BT_1897 Putative lemA protein in Bacteroides thetaiotaomicron [Q8A6I7]

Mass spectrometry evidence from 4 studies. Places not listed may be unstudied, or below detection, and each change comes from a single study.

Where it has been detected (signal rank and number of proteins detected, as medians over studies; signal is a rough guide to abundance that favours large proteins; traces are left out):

- cultured cells; rank 1100 of 1900 (1 study)

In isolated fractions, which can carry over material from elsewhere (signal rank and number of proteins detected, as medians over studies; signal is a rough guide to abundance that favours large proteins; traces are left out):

- cultured cells, membranes; rank 510 of 3200 (1 study)

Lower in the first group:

- Bacteroides thetaiotaomicron grown anaerobically in mGAM medium | co-culture with Agathobacter rectalis vs mono-culture | 1.5-fold (n=4)
- whole cells of Bacteroides thetaiotaomicron VPI-5482 | BT1221 (G6PDH) deletion vs wild type | 2.2-fold (n=6)